Rattus norvegicus Globin b1 (Hbe1)

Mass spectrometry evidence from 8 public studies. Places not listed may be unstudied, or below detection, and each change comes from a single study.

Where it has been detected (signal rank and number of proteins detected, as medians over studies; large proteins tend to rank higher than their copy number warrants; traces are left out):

- primitive heart tube  rank 3 of 7100 (1 study)
- cerebral cortex  rank 630 of 3900 (1 study)
- heart left ventricle  rank 1300 of 3300 (2 studies, 740 to 1800)
- neurointermediate lobe of pituitary  rank 3100 of 7400 (2 studies, 2400 to 3700)
- right atrium  rank 2800 of 5700 (1 study)
- right ventricle  rank 2800 of 5300 (1 study)
- glomerulus  rank 3300 of 6200 (1 study)
- left atrium  rank 3800 of 5600 (1 study)

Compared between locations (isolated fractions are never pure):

- Rattus norvegicus; tubules vs glomeruli, after ex vivo perifusion: 3× lower (n=3)